**selenoi – Ethanolaminephosphotransferase 1, Danio rerio**

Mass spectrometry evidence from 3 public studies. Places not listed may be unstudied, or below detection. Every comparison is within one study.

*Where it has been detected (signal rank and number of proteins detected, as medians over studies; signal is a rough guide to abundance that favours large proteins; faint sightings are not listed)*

- PAC2 cells — no. 2400 of 6400 (1 study)
- embryo — no. 3400 of 7700 (1 study)
- larva — no. 3900 of 6000 (1 study)